== MLP165 (MLP-like protein 165) in Arabidopsis thaliana ==

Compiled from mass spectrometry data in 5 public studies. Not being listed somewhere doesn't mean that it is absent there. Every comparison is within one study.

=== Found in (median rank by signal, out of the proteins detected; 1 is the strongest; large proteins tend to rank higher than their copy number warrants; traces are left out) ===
root	#2200 of 7800 (2 studies, 1300 to 3200)
seedling	#3600 of 5500 (2 studies, 3000 to 4200)

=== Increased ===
nitrogen starvation vs control with nitrogen, in atg8 nine-gene mutant — Arabidopsis thaliana plants — 2.1-fold (n=4)

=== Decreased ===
10 mM KNO3 vs 1 mM KNO3, in Col-0 wild type — roots of 11-day-old Arabidopsis thaliana seedlings — 2.8-fold (n=4)